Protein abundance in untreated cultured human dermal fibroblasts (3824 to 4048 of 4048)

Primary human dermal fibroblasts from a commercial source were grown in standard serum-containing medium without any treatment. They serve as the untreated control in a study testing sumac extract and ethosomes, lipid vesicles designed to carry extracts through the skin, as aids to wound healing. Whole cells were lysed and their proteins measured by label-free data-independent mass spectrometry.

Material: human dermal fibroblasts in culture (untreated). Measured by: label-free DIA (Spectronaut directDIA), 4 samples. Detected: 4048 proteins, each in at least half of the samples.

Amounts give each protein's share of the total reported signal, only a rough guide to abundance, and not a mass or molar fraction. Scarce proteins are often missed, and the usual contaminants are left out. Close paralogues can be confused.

| gene name | protein name | share (ppm) | seen in |
| --- | --- | --- | --- |
| PITHD1 | PITH domain-containing protein 1 | 6.7 | 4/4 |
| CUL1 | Cullin-1 | 6.6 | 4/4 |
| ATG16L1 | Autophagy-related protein 16-1 | 6.6 | 4/4 |
| HDHD5 | Haloacid dehalogenase-like hydrolase domain-containing 5 | 6.6 | 4/4 |
| PTGR2 | Prostaglandin reductase 2 | 6.6 | 4/4 |
| ESF1 | ESF1 homolog | 6.6 | 4/4 |
| PPP1R11 | E3 ubiquitin-protein ligase PPP1R11 | 6.6 | 4/4 |
| SMUG1 | Single-strand selective monofunctional uracil DNA glycosylase | 6.6 | 4/4 |
| TOR1A | Torsin-1A | 6.6 | 3/4 |
| PHLDA1 | Pleckstrin homology-like domain family A member 1 | 6.5 | 4/4 |
| MRPL24 | Large ribosomal subunit protein uL24m | 6.5 | 4/4 |
| ERCC5 | DNA excision repair protein ERCC-5 | 6.5 | 4/4 |
| EHMT1 | Histone-lysine N-methyltransferase EHMT1 | 6.5 | 4/4 |
| XAB2 | Pre-mRNA-splicing factor SYF1 | 6.5 | 3/4 |
| TRMT6 | tRNA (adenine(58)-N(1))-methyltransferase non-catalytic subunit TRM6 | 6.4 | 3/4 |
| DAB1 | Disabled homolog 1 | 6.4 | 4/4 |
| SRR | Serine racemase | 6.3 | 4/4 |
| EEF2K | Eukaryotic elongation factor 2 kinase | 6.3 | 4/4 |
| PTGFRN | Prostaglandin F2 receptor negative regulator | 6.3 | 3/4 |
| RASSF8 | Ras association domain-containing protein 8 | 6.3 | 4/4 |
| PPP2R5C | Serine/threonine-protein phosphatase 2A 56 kDa regulatory subunit gamma isoform | 6.3 | 4/4 |
| METTL3 | N(6)-adenosine-methyltransferase catalytic subunit METTL3 | 6.2 | 4/4 |
| AARS2 | Alanine--tRNA ligase, mitochondrial | 6.2 | 4/4 |
| NXF1 | Nuclear RNA export factor 1 | 6.2 | 4/4 |
| RPL32 | Large ribosomal subunit protein eL32 | 6.2 | 4/4 |
| TNRC6A | Trinucleotide repeat-containing gene 6A protein | 6.2 | 4/4 |
| WDR3 | WD repeat-containing protein 3 | 6.2 | 3/4 |
| PLCB4 | 1-phosphatidylinositol 4,5-bisphosphate phosphodiesterase | 6.2 | 4/4 |
| EIF4E2 | Eukaryotic translation initiation factor 4E type 2 | 6.1 | 4/4 |
| PRIM2 | DNA primase large subunit | 6.1 | 3/4 |
| KMT2A | Histone-lysine N-methyltransferase 2A | 6.1 | 4/4 |
| OCRL | Inositol polyphosphate 5-phosphatase OCRL | 6.1 | 4/4 |
| RALGPS2 | Ras-specific guanine nucleotide-releasing factor RalGPS2 | 6 | 4/4 |
| CYP1B1 | Cytochrome P450 1B1 | 6 | 4/4 |
| MMS19 | MMS19 nucleotide excision repair protein homolog | 6 | 4/4 |
| CCDC174 | Coiled-coil domain-containing protein 174 | 6 | 4/4 |
| PI4KA | Phosphatidylinositol 4-kinase alpha | 5.9 | 4/4 |
| USP11 | Ubiquitin carboxyl-terminal hydrolase 11 | 5.9 | 4/4 |
| TCAF1 | TRPM8 channel-associated factor 1 | 5.9 | 4/4 |
| SPCS1 | Signal peptidase complex subunit 1 | 5.9 | 4/4 |
| TSPYL5 | Testis-specific Y-encoded-like protein 5 | 5.9 | 4/4 |
| GPAT4 | Glycerol-3-phosphate acyltransferase 4 | 5.9 | 4/4 |
| EIF2B2 | Translation initiation factor eIF2B subunit beta | 5.9 | 3/4 |
| ORMDL3 | ORM1-like protein 3 | 5.8 | 4/4 |
| CEP55 | Centrosomal protein of 55 kDa | 5.8 | 4/4 |
| CMTR1 | Cap-specific mRNA (nucleoside-2'-O-)-methyltransferase 1 | 5.8 | 4/4 |
| TCEAL1 | Transcription elongation factor A protein-like 1 | 5.8 | 3/4 |
| SYF2 | Pre-mRNA-splicing factor SYF2 | 5.8 | 4/4 |
| HSPBP1 | Hsp70-binding protein 1 | 5.7 | 4/4 |
| NUP37 | Nucleoporin Nup37 | 5.7 | 4/4 |
| IGF2BP1 | Insulin-like growth factor 2 mRNA-binding protein 1 | 5.7 | 4/4 |
| EFCAB14 | EF-hand calcium-binding domain-containing protein 14 | 5.7 | 4/4 |
| KIF3B | Kinesin-like protein KIF3B | 5.7 | 4/4 |
| ABCC4 | ATP-binding cassette sub-family C member 4 | 5.6 | 4/4 |
| BUD13 | BUD13 homolog | 5.6 | 4/4 |
| SPRYD7 | SPRY domain-containing protein 7 | 5.6 | 4/4 |
| AGL | Glycogen debranching enzyme | 5.6 | 4/4 |
| MCTS1 | Malignant T-cell-amplified sequence 1 | 5.5 | 4/4 |
| GAR1 | H/ACA ribonucleoprotein complex subunit 1 | 5.5 | 4/4 |
| BCCIP | BRCA2 and CDKN1A-interacting protein | 5.5 | 4/4 |
| STK38 | Serine/threonine-protein kinase 38 | 5.5 | 4/4 |
| PLAU | Urokinase-type plasminogen activator | 5.5 | 4/4 |
| CIZ1 | Cip1-interacting zinc finger protein | 5.5 | 3/4 |
| ASAP2 | Arf-GAP with SH3 domain, ANK repeat and PH domain-containing protein 2 | 5.5 | 4/4 |
| CEP170B | Centrosomal protein of 170 kDa protein B | 5.5 | 3/4 |
| ABHD10 | Palmitoyl-protein thioesterase ABHD10, mitochondrial | 5.5 | 4/4 |
| STX6 | Syntaxin-6 | 5.5 | 4/4 |
| NSRP1 | Nuclear speckle splicing regulatory protein 1 | 5.4 | 4/4 |
| RASA3 | Ras GTPase-activating protein 3 | 5.4 | 4/4 |
| GSE1 | Genetic suppressor element 1 | 5.4 | 4/4 |
| TNXB | Tenascin-X | 5.4 | 4/4 |
| FMN2 | Formin-2 | 5.4 | 4/4 |
| IREB2 | Iron-responsive element-binding protein 2 | 5.4 | 4/4 |
| RRAGC/RRAGD | Ras-related GTP-binding protein C | 5.4 | 4/4 |
| RTCA | RNA 3'-terminal phosphate cyclase | 5.3 | 3/4 |
| BLOC1S6 | Biogenesis of lysosome-related organelles complex 1 subunit 6 | 5.3 | 4/4 |
| SIRT2 | NAD-dependent protein deacetylase sirtuin-2 | 5.3 | 4/4 |
| PARP9 | Protein mono-ADP-ribosyltransferase PARP9 | 5.3 | 4/4 |
| SDE2 | Splicing regulator SDE2 | 5.1 | 4/4 |
| SNRPF | Small nuclear ribonucleoprotein F | 5.1 | 4/4 |
| NCOR1 | Nuclear receptor corepressor 1 | 5.1 | 4/4 |
| ACOX3 | Peroxisomal acyl-coenzyme A oxidase 3 | 5.1 | 4/4 |
| ULK1 | Serine/threonine-protein kinase ULK1 | 5.1 | 4/4 |
| YTHDC2 | 3'-5' RNA helicase YTHDC2 | 5 | 4/4 |
| KIF15 | Kinesin-like protein KIF15 | 5 | 4/4 |
| THBS4 | Thrombospondin-4 | 5 | 4/4 |
| OBSL1 | Obscurin-like protein 1 | 5 | 2/4 |
| SAR1B | Small COPII coat GTPase SAR1B | 5 | 3/4 |
| SLC4A1AP | Kanadaptin | 5 | 4/4 |
| ITFG1 | T-cell immunomodulatory protein | 4.9 | 2/4 |
| TPRKB | EKC/KEOPS complex subunit TPRKB | 4.9 | 4/4 |
| TBL1XR1 | F-box-like/WD repeat-containing protein TBL1XR1 | 4.9 | 3/4 |
| DCP1A | mRNA-decapping enzyme 1A | 4.8 | 4/4 |
| EEFSEC | Selenocysteine-specific elongation factor | 4.8 | 3/4 |
| MRFAP1 | MORF4 family-associated protein 1 | 4.8 | 4/4 |
| NUSAP1 | Nucleolar and spindle-associated protein 1 | 4.7 | 3/4 |
| PCDH18 | Protocadherin-18 | 4.7 | 4/4 |
| CHPF2 | Chondroitin sulfate glucuronyltransferase | 4.7 | 4/4 |
| WASHC5 | WASH complex subunit 5 | 4.7 | 4/4 |
| PIP4K2C | Phosphatidylinositol 5-phosphate 4-kinase type-2 gamma | 4.7 | 4/4 |
| MFSD10 | Major facilitator superfamily domain-containing protein 10 | 4.6 | 4/4 |
| PPP2R1B | Serine/threonine-protein phosphatase 2A 65 kDa regulatory subunit A beta isoform | 4.5 | 4/4 |
| ITPRIP | Inositol 1,4,5-trisphosphate receptor-interacting protein | 4.5 | 4/4 |
| UBR5 | E3 ubiquitin-protein ligase UBR5 | 4.5 | 4/4 |
| AGA | N(4)-(beta-N-acetylglucosaminyl)-L-asparaginase | 4.5 | 4/4 |
| FNBP4 | Formin-binding protein 4 | 4.4 | 4/4 |
| CUL2 | Cullin-2 | 4.4 | 4/4 |
| PRKAG1 | 5'-AMP-activated protein kinase subunit gamma-1 | 4.4 | 4/4 |
| IPO8 | Importin-8 | 4.4 | 4/4 |
| SNX16 | Sorting nexin-16 | 4.4 | 3/4 |
| UBE3A | Ubiquitin-protein ligase E3A | 4.4 | 4/4 |
| CAMK1 | Calcium/calmodulin-dependent protein kinase type 1 | 4.4 | 3/4 |
| NSMCE2 | E3 SUMO-protein ligase NSE2 | 4.3 | 2/4 |
| TFDP1 | Transcription factor Dp-1 | 4.3 | 4/4 |
| UPF3B | Regulator of nonsense transcripts 3B | 4.3 | 4/4 |
| AP1G1 | AP-1 complex subunit gamma-1 | 4.3 | 4/4 |
| HPS5 | BLOC-2 complex member HPS5 | 4.2 | 4/4 |
| UBAC1 | Ubiquitin-associated domain-containing protein 1 | 4.2 | 4/4 |
| UTP3 | Something about silencing protein 10 | 4.2 | 4/4 |
| MKLN1 | Muskelin | 4.2 | 4/4 |
| SLC27A1 | Long-chain fatty acid transport protein 1 | 4.2 | 3/4 |
| POLB | DNA polymerase beta | 4.2 | 4/4 |
| CLU | Clusterin | 4.1 | 4/4 |
| SRBD1 | S1 RNA-binding domain-containing protein 1 | 4.1 | 4/4 |
| PLXNA1 | Plexin-A1 | 4.1 | 4/4 |
| NCBP1 | Nuclear cap-binding protein subunit 1 | 4 | 4/4 |
| H6PD | GDH/6PGL endoplasmic bifunctional protein | 4 | 4/4 |
| DDX19B | ATP-dependent RNA helicase DDX19B | 4 | 4/4 |
| PDE4DIP | Phosphodiesterase 4D interacting protein | 4 | 4/4 |
| CDK12 | Cyclin-dependent kinase 12 | 4 | 3/4 |
| SSNA1 | Microtubule nucleation factor SSNA1 | 3.9 | 4/4 |
| KIAA1549 | UPF0606 protein KIAA1549 | 3.9 | 3/4 |
| ELOVL5 | Very long chain fatty acid elongase 5 | 3.9 | 4/4 |
| VPS16 | Vacuolar protein sorting-associated protein 16 homolog | 3.9 | 2/4 |
| IQSEC1 | IQ motif and SEC7 domain-containing protein 1 | 3.7 | 3/4 |
| MIPEP | Mitochondrial intermediate peptidase | 3.7 | 3/4 |
| PNPT1 | Polyribonucleotide nucleotidyltransferase 1, mitochondrial | 3.6 | 4/4 |
| PDSS2 | All trans-polyprenyl-diphosphate synthase PDSS2 | 3.6 | 4/4 |
| CFAP298 | Cilia- and flagella-associated protein 298 | 3.6 | 4/4 |
| RBM19 | Probable RNA-binding protein 19 | 3.5 | 4/4 |
| CLPTM1L | Lipid scramblase CLPTM1L | 3.5 | 4/4 |
| PLEKHA3 | Pleckstrin homology domain-containing family A member 3 | 3.4 | 2/4 |
| OTUD7B | OTU domain-containing protein 7B | 3.4 | 4/4 |
| SIN3A | Paired amphipathic helix protein Sin3a | 3.3 | 4/4 |
| NUF2 | Kinetochore protein Nuf2 | 3.2 | 3/4 |
| CNST | Consortin | 3.2 | 4/4 |
| CDK6 | Cyclin-dependent kinase 6 | 3.2 | 3/4 |
| QSOX2 | Sulfhydryl oxidase 2 | 3.2 | 4/4 |
| R3HCC1 | R3H and coiled-coil domain-containing protein 1 | 3 | 3/4 |
| ANKZF1 | tRNA endonuclease ANKZF1 | 3 | 4/4 |
| ARL6IP5 | PRA1 family protein 3 | 3 | 3/4 |
| SAP30 | Histone deacetylase complex subunit SAP30 | 3 | 4/4 |
| VPS33A | Vacuolar protein sorting-associated protein 33A | 2.9 | 3/4 |
| VPS25 | Vacuolar protein-sorting-associated protein 25 | 2.9 | 4/4 |
| MON2 | Protein MON2 homolog | 2.9 | 4/4 |
| SIDT2 | SID1 transmembrane family member 2 | 2.9 | 4/4 |
| RIN1 | Ras and Rab interactor 1 | 2.9 | 4/4 |
| VMA22 | Vacuolar ATPase assembly protein VMA22 | 2.8 | 4/4 |
| TBC1D20 | TBC1 domain family member 20 | 2.8 | 4/4 |
| S100A1 | Protein S100-A1 | 2.8 | 2/4 |
| RPA1 | Replication protein A 70 kDa DNA-binding subunit | 2.8 | 4/4 |
| NISCH | Nischarin | 2.7 | 4/4 |
| RGS12 | Regulator of G-protein signaling 12 | 2.7 | 4/4 |
| CEP63 | Centrosomal protein of 63 kDa | 2.7 | 4/4 |
| MTX2 | Metaxin-2 | 2.6 | 3/4 |
| LANCL2 | LanC-like protein 2 | 2.6 | 3/4 |
| AKAP9 | A-kinase anchoring protein 9 | 2.5 | 4/4 |
| CYP7B1 | Cytochrome P450 7B1 | 2.5 | 4/4 |
| LCMT1 | Leucine carboxyl methyltransferase 1 | 2.5 | 4/4 |
| EDEM3 | ER degradation-enhancing alpha-mannosidase-like protein 3 | 2.4 | 3/4 |
| LIG3 | DNA ligase 3 | 2.4 | 3/4 |
| PANX1 | Pannexin-1 | 2.4 | 4/4 |
| KMT2D | Histone-lysine N-methyltransferase 2D | 2.4 | 4/4 |
| ODF2 | Outer dense fiber protein 2 | 2.3 | 4/4 |
| ANAPC1 | Anaphase-promoting complex subunit 1 | 2.3 | 4/4 |
| ARB2A | Cotranscriptional regulator ARB2A | 2.3 | 4/4 |
| AP3M1 | AP-3 complex subunit mu-1 | 2.2 | 2/4 |
| PDCL | Phosducin-like protein | 2.2 | 3/4 |
| CEBPZ | CCAAT/enhancer-binding protein zeta | 2.1 | 4/4 |
| LRIF1 | Ligand-dependent nuclear receptor-interacting factor 1 | 2.1 | 4/4 |
| GINM1 | Glycoprotein integral membrane protein 1 | 2 | 2/4 |
| SHTN1 | Shootin-1 | 2 | 3/4 |
| IFT25 | Intraflagellar transport protein 25 homolog | 2 | 2/4 |
| YJU2 | Splicing factor YJU2 | 1.9 | 4/4 |
| TRMT5 | tRNA (guanine(37)-N(1))-methyltransferase | 1.8 | 4/4 |
| SRD5A3 | Polyprenal reductase | 1.8 | 4/4 |
| MMAB | Corrinoid adenosyltransferase MMAB | 1.8 | 2/4 |
| ACAD9 | Complex I assembly factor ACAD9, mitochondrial | 1.8 | 4/4 |
| CSNK1A1 | Casein kinase I isoform alpha | 1.8 | 4/4 |
| TUBGCP5 | Gamma-tubulin complex component 5 | 1.8 | 4/4 |
| CSTF1 | Cleavage stimulation factor subunit 1 | 1.7 | 2/4 |
| TRPS1 | Zinc finger transcription factor Trps1 | 1.5 | 3/4 |
| GGCX | Vitamin K-dependent gamma-carboxylase | 1.5 | 2/4 |
| CPT2 | Carnitine O-palmitoyltransferase 2, mitochondrial | 1.5 | 2/4 |
| POP1 | Ribonucleases P/MRP protein subunit POP1 | 1.4 | 3/4 |
| STC2 | Stanniocalcin-2 | 1.3 | 2/4 |
| AFG2A | ATPase family gene 2 protein homolog A | 1.3 | 4/4 |
| CNOT10 | CCR4-NOT transcription complex subunit 10 | 1.3 | 3/4 |
| LONP2 | Lon protease homolog 2, peroxisomal | 1.2 | 4/4 |
| PPP3CB | Serine/threonine-protein phosphatase 2B catalytic subunit beta isoform | 1.2 | 4/4 |
| GLMN | Glomulin | 1.2 | 2/4 |
| CDK13 | Cyclin-dependent kinase 13 | 1.1 | 3/4 |
| NSMCE3 | Non-structural maintenance of chromosomes element 3 homolog | 1 | 2/4 |
| ELAC2 | Zinc phosphodiesterase ELAC protein 2 | 1 | 4/4 |
| GSTM3 | Glutathione S-transferase Mu 3 | 0.93 | 4/4 |
| DARS2 | Aspartate--tRNA ligase, mitochondrial | 0.92 | 2/4 |
| VPS26C | Vacuolar protein sorting-associated protein 26C | 0.81 | 3/4 |
| ADPGK | ADP-dependent glucokinase | 0.77 | 2/4 |
| SDC4 | Syndecan-4 | 0.76 | 2/4 |
| TEX2 | Testis-expressed protein 2 | 0.74 | 2/4 |
| USP24 | Ubiquitin carboxyl-terminal hydrolase 24 | 0.69 | 2/4 |
| SNX33 | Sorting nexin-33 | 0.69 | 2/4 |
| SMCHD1 | Structural maintenance of chromosomes flexible hinge domain-containing protein 1 | 0.65 | 2/4 |
| THOC6 | THO complex subunit 6 | 0.55 | 4/4 |
| HECTD3 | E3 ubiquitin-protein ligase HECTD3 | 0.47 | 2/4 |
| CTBS | Di-N-acetylchitobiase | 0.46 | 2/4 |
| METTL13 | eEF1A lysine and N-terminal methyltransferase | 0.44 | 2/4 |
| STAG2 | Cohesin subunit SA-2 | 0.37 | 2/4 |
| ME2 | NAD-dependent malic enzyme, mitochondrial | 0.37 | 2/4 |
| DOCK1 | Dedicator of cytokinesis protein 1 | 0.14 | 4/4 |
| MRPL53 | Large ribosomal subunit protein mL53 | 0.069 | 2/4 |
| NAA25 | N-alpha-acetyltransferase 25, NatB auxiliary subunit | 0.0029 | 2/4 |
| SLC25A20 | Mitochondrial carnitine/acylcarnitine carrier protein | 0.0024 | 2/4 |
| AATF | Protein AATF | 0.00037 | 2/4 |
| NAT1 | Arylamine N-acetyltransferase 1 | 0.0000017 | 2/4 |